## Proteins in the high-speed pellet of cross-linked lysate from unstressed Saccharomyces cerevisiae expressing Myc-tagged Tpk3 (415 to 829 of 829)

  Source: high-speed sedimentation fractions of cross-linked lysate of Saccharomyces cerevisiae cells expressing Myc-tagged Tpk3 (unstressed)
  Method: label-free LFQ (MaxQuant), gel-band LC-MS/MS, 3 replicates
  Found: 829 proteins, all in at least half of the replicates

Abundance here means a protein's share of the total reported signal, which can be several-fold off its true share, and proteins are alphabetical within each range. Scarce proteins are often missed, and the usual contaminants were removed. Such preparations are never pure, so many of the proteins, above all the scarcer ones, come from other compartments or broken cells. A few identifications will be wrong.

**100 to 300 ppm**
  AAT1, Aspartate aminotransferase, mitochondrial	known location: mitochondrion
  ADE3, C-1-tetrahydrofolate synthase, cytoplasmic	known location: cytoplasm and nucleus
  ADH3, Alcohol dehydrogenase 3, mitochondrial	known location: mitochondrion
  AHA1, Hsp90 co-chaperone AHA1	known location: cytoplasm
  ALG12, Dol-P-Man:Man(7)GlcNAc(2)-PP-Dol alpha-1,6-mannosyltransferase	known location: endoplasmic reticulum
  ALG9, Alpha-1,2-mannosyltransferase ALG9	known location: endoplasmic reticulum
  AMS1, Alpha-mannosidase	known location: vacuole
  APE1, Vacuolar aminopeptidase 1	known location: vacuole
  APL2, AP-1 complex subunit beta-1	known location: cell membrane and membrane
  ARE2, Sterol O-acyltransferase 2	known location: endoplasmic reticulum
  ARG1, Argininosuccinate synthase	known location: cytoplasm
  ARG5,6, Protein ARG5,6, mitochondrial	known location: mitochondrion
  ATO3, Ammonia transport outward protein 3	known location: cell membrane
  ATP3, ATP synthase subunit gamma, mitochondrial	known location: mitochondrion
  ATP4, ATP synthase subunit 4, mitochondrial	known location: mitochondrion
  BEM2, GTPase-activating protein BEM2/IPL2
  BFR1, Nuclear segregation protein BFR1
  BMH2, Protein BMH2	known location: cytoplasm and nucleus
  BRE5, UBP3-associated protein BRE5
  BRO1, Vacuolar-sorting protein BRO1	known location: cytoplasm and endosome
  BUD21, U3 small nucleolar RNA-associated protein 16	known location: nucleus and nucleolus
  CAM1, Elongation factor 1-gamma 1	known location: cytoplasm and nucleus
  CBP3, Protein CBP3, mitochondrial	known location: mitochondrion
  CCT2, T-complex protein 1 subunit beta	known location: cytoplasm
  CCT3, T-complex protein 1 subunit gamma	known location: cytoplasm
  CCT8, T-complex protein 1 subunit theta	known location: cytoplasm
  CDC39, General negative regulator of transcription subunit 1	known location: cytoplasm and nucleus
  CDC48, Cell division control protein 48	known location: microsome and endoplasmic reticulum
  CDC60, Leucine--tRNA ligase, cytoplasmic	known location: cytoplasm
  CHD1, Chromo domain-containing protein 1	known location: nucleus
  CHS1, Chitin synthase 1	known location: cell membrane
  CKA1, Casein kinase II subunit alpha
  CNM67, Chaotic nuclear migration protein 67	known location: cytoplasm and cytoskeleton
  CPA1, Carbamoyl phosphate synthase arginine-specific small chain	known location: cytoplasm
  CRN1, Coronin-like protein
  CSE1, Importin alpha re-exporter	known location: cytoplasm and nucleus
  CSL4, Exosome complex component CSL4	known location: cytoplasm and nucleus
  CTR9, RNA polymerase-associated protein CTR9	known location: nucleus and nucleoplasm
  CYT1, Cytochrome c1, heme protein, mitochondrial	known location: mitochondrion
  DBF2, Cell cycle protein kinase DBF2	known location: cytoplasm and cytoskeleton
  DBP7, ATP-dependent RNA helicase DBP7	known location: nucleus and nucleolus
  DIM1, Dimethyladenosine transferase	known location: cytoplasm and nucleus
  DNF1, Phospholipid-transporting ATPase DNF1	known location: cell membrane and endosome membrane
  DNM1, Dynamin-related protein DNM1	known location: mitochondrion
  DPS1, Aspartate--tRNA ligase, cytoplasmic	known location: cytoplasm
  DST1, Transcription elongation factor S-II	known location: nucleus
  DUS3, tRNA-dihydrouridine(47) synthase [NAD(P)(+)]	known location: cytoplasm and nucleus
  EHD3, Small ribosomal subunit protein mS47	known location: mitochondrion
  EIS1, Eisosome protein 1	known location: cytoplasmic granule and cell membrane
  EMC1, ER membrane protein complex subunit 1	known location: endoplasmic reticulum
  EMW1, Essential for maintenance of the cell wall protein 1	known location: cytoplasm and nucleus
  ENA5/ENA2/ENA1, Sodium/potassium exporting P-type ATPase 5	known location: cell membrane
  ENO1, Enolase 1	known location: cytoplasm
  ERG10, Acetyl-CoA acetyltransferase	known location: cytoplasm and cytosol
  ERG12, Mevalonate kinase	known location: cytoplasm and cytosol
  ERG2, C-8 sterol isomerase ERG2	known location: endoplasmic reticulum
  ERG24, Delta(14)-sterol reductase ERG24	known location: membrane
  ERG26, Sterol-4-alpha-carboxylate 3-dehydrogenase ERG26, decarboxylating	known location: endoplasmic reticulum
  ERG5, C-22 sterol desaturase ERG5	known location: endoplasmic reticulum
  ERG9, Squalene synthase ERG9	known location: endoplasmic reticulum and microsome
  ERP1, Protein ERP1	known location: endoplasmic reticulum
  ESF1, Pre-rRNA-processing protein ESF1	known location: nucleus and nucleolus
  GAP1, General amino-acid permease GAP1	known location: cell membrane and endoplasmic reticulum
  GET3, ATPase GET3	known location: cytoplasm and endoplasmic reticulum
  GGA2, ADP-ribosylation factor-binding protein GGA2	known location: Golgi
  GGC1, Mitochondrial GTP/GDP carrier protein 1	known location: mitochondrion
  GLN1, Glutamine synthetase	known location: cytoplasm
  GPA1, Guanine nucleotide-binding protein alpha-1 subunit	known location: cell membrane and endosome membrane
  GPM1, Phosphoglycerate mutase 1	known location: cytoplasm and mitochondrion
  GSF2, Glucose-signaling factor 2	known location: endoplasmic reticulum
  GSP1, GTP-binding nuclear protein GSP1/CNR1	known location: nucleus
  GUS1, Glutamate--tRNA ligase, cytoplasmic	known location: cytoplasm and mitochondrion
  HEK2, Heterogeneous nuclear rnp K-like protein 2	known location: cytoplasm and p-body
  HFD1, Fatty aldehyde dehydrogenase HFD1	known location: lipid droplet and mitochondrion
  HMG2, 3-hydroxy-3-methylglutaryl-coenzyme A reductase 2	known location: endoplasmic reticulum and nucleus
  HRR25, Casein kinase I homolog HRR25	known location: cytoplasm and nucleus
  HSP104, Heat shock protein 104	known location: cytoplasm and nucleus
  HSP60, Heat shock protein 60, mitochondrial	known location: mitochondrion
  IFA38, Very-long-chain 3-oxoacyl-CoA reductase	known location: endoplasmic reticulum
  ILS1, Isoleucine--tRNA ligase, cytoplasmic	known location: cytoplasm
  ILV2, Acetolactate synthase catalytic subunit, mitochondrial	known location: mitochondrion
  ILV3, Dihydroxy-acid dehydratase, mitochondrial	known location: mitochondrion
  ILV5, Ketol-acid reductoisomerase, mitochondrial	known location: mitochondrion
  IMD2, Inosine-5'-monophosphate dehydrogenase 2	known location: cytoplasm
  IMD3, Inosine-5'-monophosphate dehydrogenase 3	known location: cytoplasm
  IMD4, Inosine-5'-monophosphate dehydrogenase 4	known location: cytoplasm
  KAP104, Importin subunit beta-2	known location: cytoplasm and nucleus
  KAP95, Importin subunit beta-1	known location: cytoplasm and nucleus
  KGD2, Dihydrolipoyllysine-residue succinyltransferase component of 2-oxoglutarate dehydrogenase complex, mitochondrial	known location: mitochondrion
  KRE6, Beta-glucan synthesis-associated protein KRE6	known location: Golgi
  KRS1, Lysine--tRNA ligase, cytoplasmic	known location: cytoplasm
  LEM3, Phospholipid-transporting ATPase accessory subunit LEM3	known location: cell membrane
  LHP1, La protein homolog	known location: nucleus
  LOC1, 60S ribosomal subunit assembly/export protein LOC1	known location: nucleus and nucleolus
  LSB3/YSC84, LAS seventeen-binding protein 3	known location: cytoplasm
  LYS20, Homocitrate synthase, cytosolic isozyme	known location: cytoplasm
  MAP1, Methionine aminopeptidase 1	known location: cytoplasm
  MCM2, DNA replication licensing factor MCM2	known location: nucleus
  MCM4, DNA replication licensing factor MCM4	known location: nucleus
  MCM5, Minichromosome maintenance protein 5	known location: nucleus
  MCM6, DNA replication licensing factor MCM6	known location: nucleus
  MDH3, Malate dehydrogenase, peroxisomal	known location: peroxisome
  MDM38, Mitochondrial distribution and morphology protein 38	known location: mitochondrion
  MDN1, Midasin	known location: nucleus and nucleolus
  MET6, 5-methyltetrahydropteroyltriglutamate--homocysteine methyltransferase
  MNN5, Alpha-1,2-mannosyltransferase MNN5	known location: Golgi
  MOT1, TATA-binding protein-associated factor MOT1	known location: mitochondrion and nucleus
  MRN1, RNA-binding protein MRN1	known location: cytoplasm
  MRPL17, Large ribosomal subunit protein mL46	known location: mitochondrion
  MRPL3, Large ribosomal subunit protein mL44	known location: mitochondrion
  MRPL40, Large ribosomal subunit protein uL24m	known location: mitochondrion
  MRPS5, Small ribosomal subunit protein uS5m	known location: mitochondrion
  MYO3, Myosin-3	known location: cytoplasm and cytoskeleton
  NAB3, Nuclear polyadenylated RNA-binding protein 3	known location: nucleus and nucleoplasm
  NAM9, Small ribosomal subunit protein uS4m	known location: mitochondrion
  NAP1, Nucleosome assembly protein	known location: cytoplasm and nucleus
  NCL1, Multisite-specific tRNA:(cytosine-C(5))-methyltransferase	known location: nucleus and nucleolus
  NCP1, NADPH--cytochrome P450 reductase	known location: endoplasmic reticulum and mitochondrion
  NMA1, Nicotinamide/nicotinic acid mononucleotide adenylyltransferase 1	known location: cytoplasm and nucleus
  NMD3, 60S ribosomal export protein NMD3	known location: cytoplasm and nucleus
  NOB1, 20S-pre-rRNA D-site endonuclease NOB1	known location: cytoplasm and nucleus
  NOP16, Nucleolar protein 16	known location: nucleus and nucleolus
  NOP6, Nucleolar protein 6	known location: nucleus and nucleolus
  NPL6, Chromatin structure-remodeling complex subunit RSC7	known location: nucleus
  NUP100, Nucleoporin NUP100/NSP100	known location: nucleus and nuclear pore complex
  NUP116, Nucleoporin NUP116/NSP116	known location: nucleus and nuclear pore complex
  NUP120, Nucleoporin NUP120	known location: nucleus and nuclear pore complex
  NUP159, Nucleoporin NUP159	known location: nucleus and nuclear pore complex
  NUP2, Nucleoporin NUP2	known location: nucleus and nuclear pore complex
  NUP53, Nucleoporin NUP53	known location: nucleus and nuclear pore complex
  OAC1, Mitochondrial oxaloacetate transport protein	known location: mitochondrion
  ODC2, Mitochondrial 2-oxodicarboxylate carrier 2	known location: mitochondrion
  OSH6, Oxysterol-binding protein homolog 6	known location: cytoplasm and cell membrane
  OSH7, Oxysterol-binding protein homolog 7	known location: cytoplasm and cell membrane
  OST3, Dolichyl-diphosphooligosaccharide--protein glycosyltransferase subunit 3	known location: endoplasmic reticulum
  PAN1, Actin cytoskeleton-regulatory complex protein PAN1	known location: cell membrane and endosome membrane
  PAT1, Deadenylation-dependent mRNA-decapping factor PAT1	known location: cytoplasm and nucleus
  PBP1, PAB1-binding protein 1	known location: cytoplasm and nucleus
  PDA1, Pyruvate dehydrogenase E1 component subunit alpha, mitochondrial	known location: mitochondrion
  PFK1, ATP-dependent 6-phosphofructokinase subunit alpha	known location: cytoplasm and mitochondrion
  PFK2, ATP-dependent 6-phosphofructokinase subunit beta	known location: cytoplasm and mitochondrion
  PIS1, CDP-diacylglycerol--inositol 3-phosphatidyltransferase	known location: microsome membrane and endoplasmic reticulum
  PMR1, Calcium-transporting ATPase 1	known location: Golgi
  PMT2, Dolichyl-phosphate-mannose--protein mannosyltransferase 2	known location: endoplasmic reticulum
  PMT4, Dolichyl-phosphate-mannose--protein mannosyltransferase 4	known location: endoplasmic reticulum
  POL1, DNA polymerase alpha catalytic subunit A	known location: nucleus
  PTA1, Pre-tRNA-processing protein PTA1	known location: nucleus
  RAP1, DNA-binding protein RAP1	known location: nucleus and chromosome
  RAT1, 5'-3' exoribonuclease 2	known location: nucleus
  RDH54, DNA repair and recombination protein RDH54	known location: nucleus
  REB1, DNA-binding protein REB1	known location: nucleus
  RET1, DNA-directed RNA polymerase III subunit RPC2	known location: nucleus
  RET2, Coatomer subunit delta	known location: cytoplasm and Golgi
  REX4, RNA exonuclease 4	known location: nucleus
  RFC1, Replication factor C subunit 1	known location: nucleus
  RFC2, Replication factor C subunit 2	known location: nucleus
  RFC4, Replication factor C subunit 4	known location: nucleus
  RHO5, GTP-binding protein RHO5	known location: membrane and mitochondrion
  RNR1, Ribonucleoside-diphosphate reductase large chain 1	known location: cytoplasm
  RPB2, DNA-directed RNA polymerase II subunit RPB2	known location: nucleus
  RPB8, DNA-directed RNA polymerases I, II, and III subunit RPABC3	known location: nucleus
  RPC82, DNA-directed RNA polymerase III subunit RPC3	known location: cytoplasm and nucleus
  RPL35B/RPL35A, Large ribosomal subunit protein uL29B	known location: cytoplasm
  RPL6A, Large ribosomal subunit protein eL6A	known location: cytoplasm
  RPO21, DNA-directed RNA polymerase II subunit RPB1	known location: nucleus
  RPO41, DNA-directed RNA polymerase, mitochondrial	known location: mitochondrion
  RPS21B, Small ribosomal subunit protein eS21B	known location: cytoplasm
  RPS28A, Small ribosomal subunit protein eS28A	known location: cytoplasm
  RPT1, 26S proteasome regulatory subunit 7 homolog	known location: cytoplasm and nucleus
  RPT2, 26S proteasome regulatory subunit 4 homolog	known location: cytoplasm and nucleus
  RRP14, Ribosomal RNA-processing protein 14	known location: nucleus and nucleolus
  RRP43, Exosome complex component RRP43	known location: cytoplasm and nucleus
  RSC8, Chromatin structure-remodeling complex protein RSC8	known location: nucleus
  RSM23, Small ribosomal subunit protein mS29	known location: mitochondrion
  RSM7, Small ribosomal subunit protein uS7m	known location: mitochondrion
  RSN1, Uncharacterized protein RSN1	known location: membrane
  SAR1, Small COPII coat GTPase SAR1	known location: cytoplasmic vesicle and copii-coated vesicle membrane
  SBP1, Single-stranded nucleic acid-binding protein	known location: cytoplasm and nucleus
  SDH1, Succinate dehydrogenase [ubiquinone] flavoprotein subunit, mitochondrial	known location: mitochondrion
  SEC1, Protein transport protein SEC1
  SEC23, Protein transport protein SEC23	known location: cytoplasmic vesicle and copii-coated vesicle membrane
  SEC24, Protein transport protein SEC24	known location: cytoplasm and cytoplasmic vesicle
  SEC4, Ras-related protein SEC4	known location: cytoplasmic vesicle and secretory vesicle membrane
  SEC53, Phosphomannomutase	known location: cytoplasm
  SEC63, Protein translocation protein SEC63	known location: endoplasmic reticulum and nucleus
  SEC7, ADP-ribosylation factor guanine nucleotide-exchange factor SEC7	known location: cytoplasm and Golgi
  SEC72, Translocation protein SEC72	known location: cytoplasm
  SEG1, Eisosome protein SEG1	known location: cell membrane
  SEH1, Nucleoporin SEH1	known location: nucleus and nuclear pore complex
  SFB3, SED5-binding protein 3	known location: cytoplasm and Golgi
  SHE10, Outer spore wall assembly protein SHE10	known location: mitochondrion
  SHS1, Seventh homolog of septin 1	known location: membrane and bud neck
  SKI6, Exosome complex component SKI6	known location: cytoplasm and nucleus
  SLM1, Phosphatidylinositol 4,5-bisphosphate-binding protein SLM1	known location: cell membrane
  SNF1, Carbon catabolite-derepressing protein kinase	known location: cytoplasm and nucleus
  SNF4, 5'-AMP-activated protein kinase subunit gamma	known location: nucleus and cytoplasm
  SPB4, ATP-dependent rRNA helicase SPB4	known location: nucleus and nucleolus
  SPC98, Spindle pole body component SPC98	known location: nucleus and cytoplasm
  SPT6, Transcription elongation factor SPT6	known location: nucleus and chromosome
  SRP68, Signal recognition particle subunit SRP68	known location: cytoplasm and nucleus
  SSS1, Protein transport protein SSS1	known location: endoplasmic reticulum
  STE24, CAAX prenyl protease 1	known location: endoplasmic reticulum
  SUB2, ATP-dependent RNA helicase SUB2	known location: nucleus
  SUI3, Eukaryotic translation initiation factor 2 subunit beta	known location: cytoplasm and cytosol
  SVL3, Styryl dye vacuolar localization protein 3	known location: cytoplasm and bud
  TAF5, SAGA complex/transcription factor TFIID complex subunit TAF5	known location: nucleus
  TAF6, SAGA complex/transcription factor TFIID complex subunit TAF6	known location: nucleus and cytoplasm
  TAT1, Valine/tyrosine/tryptophan amino-acid permease 1	known location: membrane
  THS1, Threonine--tRNA ligase, cytoplasmic	known location: cytoplasm
  TIF11, Eukaryotic translation initiation factor 1A
  TIF34, Eukaryotic translation initiation factor 3 subunit I	known location: cytoplasm
  TIF35, Eukaryotic translation initiation factor 3 subunit G	known location: cytoplasm
  TIM50, Mitochondrial import inner membrane translocase subunit TIM50	known location: mitochondrion
  TKL1, Transketolase 1
  TOM71, Protein TOM71	known location: mitochondrion
  TPA1, Prolyl 3,4-dihydroxylase TPA1	known location: nucleus
  TPK3, cAMP-dependent protein kinase type 3
  TRA1, SAGA complex/NuA4 acetyltransferase complex subunit TRA1	known location: nucleus
  TRM1, tRNA (guanine(26)-N(2))-dimethyltransferase, mitochondrial	known location: mitochondrion and nucleus
  TRP3, Multifunctional tryptophan biosynthesis protein
  TSR1, Ribosome biogenesis protein TSR1	known location: cytoplasm and nucleus
  TUB1, Tubulin alpha-1 chain	known location: cytoplasm and cytoskeleton
  TUF1, Elongation factor Tu, mitochondrial	known location: mitochondrion
  TUP1, General transcriptional corepressor TUP1	known location: nucleus
  TY1B-JR2, Transposon Ty1-JR2 Gag-Pol polyprotein	known location: cytoplasm and nucleus
  TY1B-MR1, Transposon Ty1-MR1 Gag-Pol polyprotein	known location: cytoplasm and nucleus
  TYW1, S-adenosyl-L-methionine-dependent tRNA 4-demethylwyosine synthase	known location: endoplasmic reticulum
  UGP1, UTP--glucose-1-phosphate uridylyltransferase
  UTP11, U3 small nucleolar RNA-associated protein 11	known location: nucleus and nucleolus
  VAC8, Vacuolar protein 8	known location: vacuole
  VAR1, Small ribosomal subunit protein uS3m	known location: mitochondrion
  VMA13, V-type proton ATPase subunit H	known location: vacuole
  VMA5, V-type proton ATPase subunit C	known location: vacuole
  VTC2, Vacuolar transporter chaperone complex subunit 2	known location: vacuole and cytoplasm
  YCK1, Casein kinase I homolog 1	known location: cell membrane and mitochondrion
  YCK2, Casein kinase I homolog 2	known location: cell membrane
  YET3, Endoplasmic reticulum transmembrane protein 3	known location: endoplasmic reticulum
  YGR283C, Putative methyltransferase YGR283C	known location: nucleus and nucleolus
  YME1, Mitochondrial inner membrane i-AAA protease supercomplex subunit YME1	known location: mitochondrion
  YME2, Mitochondrial escape protein 2	known location: mitochondrion
  YOP1, Protein YOP1	known location: endoplasmic reticulum and Golgi
  YPK1, Serine/threonine-protein kinase YPK1	known location: cytoplasm and cell membrane
  YPP1, Cargo-transport protein YPP1	known location: cytoplasmic granule and cell membrane
  YRF1-1/YRF1-5/YRF1-8/…, Y' element ATP-dependent helicase protein 1 copy 1
  ZPR1, Zinc finger chaperone ZPR1	known location: cytoplasm and nucleus
  ZRC1, Vacuolar zinc transporter ZRC1	known location: vacuole
  ZUO1, Zuotin	known location: cytoplasm

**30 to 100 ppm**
  ACO1, Aconitate hydratase, mitochondrial	known location: mitochondrion and cytoplasm
  ADO1, Adenosine kinase
  ALA1, Alanine--tRNA ligase, mitochondrial	known location: cytoplasm and mitochondrion
  ALE1, Lysophospholipid acyltransferase	known location: endoplasmic reticulum
  ARC1, tRNA-aminoacylation cofactor ARC1	known location: cytoplasm
  ARC35, Actin-related protein 2/3 complex subunit 2	known location: cytoplasm and cytoskeleton
  ARD1, N-terminal acetyltransferase A complex catalytic subunit ARD1	known location: cytoplasm
  ARO1, Pentafunctional AROM polypeptide	known location: cytoplasm
  ARP2, Actin-related protein 2	known location: cytoplasm and cytoskeleton
  ARP3, Actin-related protein 3	known location: cytoplasm and cytoskeleton
  ASN2, Asparagine synthetase [glutamine-hydrolyzing] 2
  ASP1, L-asparaginase 1	known location: cytoplasm
  BAT1, Branched-chain-amino-acid aminotransferase, mitochondrial	known location: mitochondrion
  BBC1, Myosin tail region-interacting protein MTI1	known location: cytoplasm and cytoskeleton
  BCY1, cAMP-dependent protein kinase regulatory subunit	known location: cytoplasm and nucleus
  CCT4, T-complex protein 1 subunit delta	known location: cytoplasm
  CCT5, T-complex protein 1 subunit epsilon	known location: cytoplasm
  CCT6, T-complex protein 1 subunit zeta	known location: cytoplasm
  CCT7, T-complex protein 1 subunit eta	known location: cytoplasm
  CDC28, Cyclin-dependent kinase 1
  CDC33, Eukaryotic translation initiation factor 4E	known location: cytoplasm and nucleus
  CEX1, Cytoplasmic export protein 1	known location: cytoplasm
  CPA2, Carbamoyl phosphate synthase arginine-specific large chain	known location: cytoplasm
  CWH43, Protein CWH43	known location: cell membrane and endoplasmic reticulum
  CYS4, Cystathionine beta-synthase
  DBP5, ATP-dependent RNA helicase DBP5	known location: cytoplasm and nucleus
  DED81, Asparagine--tRNA ligase, cytoplasmic	known location: cytoplasm and cytosol
  DOP1, Protein DOP1	known location: Golgi
  DPL1, Sphingosine-1-phosphate lyase	known location: endoplasmic reticulum
  DYN2, Dynein light chain 1, cytoplasmic	known location: cytoplasm and cytoskeleton
  ECM29, Proteasome component ECM29	known location: cytoplasm and nucleus
  EDC3, Enhancer of mRNA-decapping protein 3	known location: cytoplasm and p-body
  ERG1, Squalene epoxidase ERG1	known location: microsome membrane and endoplasmic reticulum
  ERG20, Farnesyl pyrophosphate synthase
  ERG6, Sterol 24-C-methyltransferase ERG6	known location: microsome and mitochondrion
  FAA3, Long-chain-fatty-acid--CoA ligase 3	known location: cell membrane
  FPR1, FK506-binding protein 1	known location: cytoplasm and mitochondrion
  FUM1, Fumarate hydratase, mitochondrial	known location: mitochondrion and cytoplasm
  FUN30, ATP-dependent helicase FUN30	known location: nucleus and chromosome
  GDH1, NADP-specific glutamate dehydrogenase 1
  GFA1, Glutamine--fructose-6-phosphate aminotransferase [isomerizing]
  GIP3, GLC7-interacting protein 3	known location: cytoplasm and endoplasmic reticulum
  GLK1, Glucokinase-1
  GLR1, Glutathione reductase	known location: cytoplasm and nucleus
  GRS1, Glycine--tRNA ligase 1, mitochondrial	known location: cytoplasm and mitochondrion
  HOM2, Aspartate-semialdehyde dehydrogenase	known location: cytoplasm and cytosol
  HSP78, Heat shock protein 78, mitochondrial	known location: mitochondrion
  HTS1, Histidine--tRNA ligase, mitochondrial	known location: cytoplasm and mitochondrion
  HXK1, Hexokinase-1
  HXK2, Hexokinase-2
  IDH2, Isocitrate dehydrogenase [NAD] subunit 2, mitochondrial	known location: mitochondrion
  IKI3, Elongator complex protein 1	known location: cytoplasm and nucleus
  INP53, Polyphosphatidylinositol phosphatase INP53	known location: cytoplasm
  KGD1, 2-oxoglutarate dehydrogenase, mitochondrial	known location: mitochondrion
  KTR1, Alpha-1,2 mannosyltransferase KTR1	known location: Golgi
  KTR3, Probable mannosyltransferase KTR3	known location: membrane
  LEU1, 3-isopropylmalate dehydratase
  LEU4, 2-isopropylmalate synthase	known location: cytoplasm and mitochondrion
  LOS1, Exportin-T	known location: nucleus and cytoplasm
  LYS4, Homoaconitase, mitochondrial	known location: mitochondrion
  MAE1, NAD-dependent malic enzyme, mitochondrial	known location: mitochondrion
  MAS1, Mitochondrial-processing peptidase subunit beta	known location: mitochondrion
  MAS2, Mitochondrial-processing peptidase subunit alpha	known location: mitochondrion
  MCM7, DNA replication licensing factor MCM7	known location: cytoplasm and nucleus
  MES1, Methionine--tRNA ligase, cytoplasmic	known location: cytoplasm
  MET17, Homocysteine/cysteine synthase	known location: cytoplasm
  MET18, DNA repair/transcription protein MET18/MMS19	known location: nucleus
  MGM101, Mitochondrial genome maintenance protein MGM101	known location: mitochondrion
  MHR1, Large ribosomal subunit protein mL67	known location: nucleus and mitochondrion
  MLP1, Protein MLP1	known location: nucleus and nuclear pore complex
  MNN1, Alpha-1,3-mannosyltransferase MNN1	known location: Golgi
  MRP1, Small ribosomal subunit protein mS43	known location: mitochondrion
  MYO2, Myosin-2	known location: bud neck and bud tip
  MYO4, Myosin-4	known location: bud
  NAB6, RNA-binding protein NAB6	known location: cytoplasm
  NAM7, ATP-dependent helicase NAM7	known location: cytoplasm
  NAT1, N-terminal acetyltransferase A complex subunit NAT1	known location: cytoplasm
  NDI1, Rotenone-insensitive NADH-ubiquinone oxidoreductase, mitochondrial	known location: mitochondrion
  NOT3, General negative regulator of transcription subunit 3	known location: cytoplasm and nucleus
  OSH3, Oxysterol-binding protein homolog 3	known location: cytoplasm and endoplasmic reticulum
  PCS60, Oxalate--CoA ligase	known location: peroxisome
  PMT1, Dolichyl-phosphate-mannose--protein mannosyltransferase 1	known location: endoplasmic reticulum
  PRP19, Pre-mRNA-processing factor 19	known location: nucleus
  PRS3, Ribose-phosphate pyrophosphokinase 3	known location: cytoplasm
  PTK2, Serine/threonine-protein kinase PTK2/STK2	known location: nucleus and cytoplasm
  PUS1, tRNA pseudouridine synthase 1	known location: nucleus
  PYC2, Pyruvate carboxylase 2	known location: cytoplasm
  RBG2, Ribosome-interacting GTPase 2	known location: cytoplasm
  RCK2, Serine/threonine-protein kinase RCK2	known location: cytoplasm
  RFC3, Replication factor C subunit 3	known location: nucleus
  RMD9, RNA-binding protein RMD9, mitochondrial	known location: mitochondrion
  RPL8A, Large ribosomal subunit protein eL8A	known location: cytoplasm
  RPN1, 26S proteasome regulatory subunit RPN1
  RPN2, 26S proteasome regulatory subunit RPN2
  RPN3, 26S proteasome regulatory subunit RPN3
  RPN5, 26S proteasome regulatory subunit RPN5
  RPN6, 26S proteasome regulatory subunit RPN6
  RPS10A/RPS10B, Small ribosomal subunit protein eS10A	known location: cytoplasm
  RPT3, 26S proteasome regulatory subunit 6B homolog	known location: cytoplasm and nucleus
  RPT5, 26S proteasome regulatory subunit 6A	known location: cytoplasm and nucleus
  RPT6, 26S proteasome regulatory subunit 8 homolog	known location: cytoplasm and nucleus
  RSC3, Chromatin structure-remodeling complex protein RSC3	known location: nucleus
  RSC9, Chromatin structure-remodeling complex subunit RSC9	known location: nucleus
  RTS1, Serine/threonine-protein phosphatase 2A 56 kDa regulatory subunit delta isoform	known location: cytoplasm and nucleus
  SAM1, S-adenosylmethionine synthase 1
  SCH9, Serine/threonine-protein kinase SCH9
  SDA1, Protein SDA1	known location: nucleus and nucleolus
  SEC13, Protein transport protein SEC13	known location: cytoplasmic vesicle and copii-coated vesicle membrane
  SEC14, SEC14 cytosolic factor	known location: Golgi and cytoplasm
  SEC31, Protein transport protein SEC31	known location: cytoplasmic vesicle and copii-coated vesicle membrane
  SEC5, Exocyst complex component SEC5
  SEY1, Protein SEY1	known location: endoplasmic reticulum
  SFH5, Phosphatidylinositol transfer protein SFH5	known location: cytoplasm and endoplasmic reticulum
  SHM1, Serine hydroxymethyltransferase, mitochondrial	known location: mitochondrion
  SIM1, Probable secreted beta-glucosidase SIM1	known location: secreted and cell wall
  SKI2, Antiviral helicase SKI2	known location: cytoplasm
  SMC3, Structural maintenance of chromosomes protein 3	known location: nucleus and chromosome
  SNU114, Pre-mRNA-splicing factor SNU114	known location: nucleus
  SNU13, 13 kDa ribonucleoprotein-associated protein	known location: nucleus and nucleolus
  SRM1, Guanine nucleotide exchange factor SRM1	known location: nucleus
  SRP54, Signal recognition particle subunit SRP54	known location: cytoplasm and endoplasmic reticulum
  SRV2, Adenylyl cyclase-associated protein	known location: cytoplasm and cytoskeleton
  SUI2, Eukaryotic translation initiation factor 2 subunit alpha	known location: cytoplasm and cytosol
  SWI3, SWI/SNF complex subunit SWI3	known location: nucleus
  SYH1, SMY2 homolog 2	known location: cytoplasm
  TAF12, SAGA complex/transcription factor TFIID complex subunit TAF12	known location: nucleus
  TAL1, Transaldolase
  TAN1, tRNA acetyltransferase TAN1	known location: cytoplasm and nucleus
  TCP1, T-complex protein 1 subunit alpha	known location: cytoplasm
  TIM44, Mitochondrial import inner membrane translocase subunit TIM44	known location: mitochondrion
  TOM70, Mitochondrial import receptor subunit TOM70	known location: mitochondrion
  TOR2, Serine/threonine-protein kinase TOR2	known location: cell membrane and vacuole
  TPD3, Protein phosphatase PP2A regulatory subunit A
  TRP5, Tryptophan synthase
  TSA1, Peroxiredoxin TSA1	known location: cytoplasm
  URA7, CTP synthase 1
  VAS1, Valine--tRNA ligase, mitochondrial	known location: cytoplasm and mitochondrion
  VPS13, Intermembrane lipid transfer protein VPS13	known location: endosome membrane and mitochondrion
  VTC4, Vacuolar transporter chaperone complex subunit 4	known location: vacuole and cytoplasm
  WHI3, Protein WHI3
  WTM1, Transcriptional modulator WTM1	known location: cytoplasm and nucleus
  YHR020W, Putative proline--tRNA ligase YHR020W
  YIL108W, Putative zinc metalloproteinase YIL108W	known location: cytoplasm
  YOL098C, Uncharacterized protein YOL098C
  YPT31, GTP-binding protein YPT31/YPT8	known location: Golgi

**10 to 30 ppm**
  AAT2, Aspartate aminotransferase, cytoplasmic	known location: cytoplasm and peroxisome
  ADE4, Amidophosphoribosyltransferase
  ADE57, Bifunctional purine biosynthetic protein ADE5,7	known location: cytoplasm
  ASN1, Asparagine synthetase [glutamine-hydrolyzing] 1
  CPR1, Peptidyl-prolyl cis-trans isomerase	known location: cytoplasm and nucleus
  CYC8, General transcriptional corepressor CYC8	known location: nucleus
  EDE1, EH domain-containing and endocytosis protein 1	known location: cytoplasm
  FRS2, Phenylalanine--tRNA ligase alpha subunit	known location: cytoplasm
  GCN20, Protein GCN20
  GLY1, Low specificity L-threonine aldolase
  LPD1, Dihydrolipoyl dehydrogenase, mitochondrial	known location: mitochondrion
  LYS12, Homoisocitrate dehydrogenase, mitochondrial	known location: mitochondrion
  LYS2, L-2-aminoadipate reductase
  MCR1, NADH-cytochrome b5 reductase 2	known location: mitochondrion
  PDI1, Protein disulfide-isomerase	known location: endoplasmic reticulum
  PIM1, Lon protease homolog, mitochondrial	known location: mitochondrion
  PRS1, Ribose-phosphate pyrophosphokinase 1	known location: cytoplasm
  RPN7, 26S proteasome regulatory subunit RPN7	known location: nucleus
  TPS2, Trehalose-phosphatase	known location: cytoplasm
  UBA1, Ubiquitin-activating enzyme E1 1	known location: cytoplasm and nucleus
  YBT1, ATP-dependent bile acid permease	known location: vacuole
  YDR341C, Arginine--tRNA ligase, cytoplasmic	known location: cytoplasm and cytosol

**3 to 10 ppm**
  HIS4, Histidine biosynthesis trifunctional protein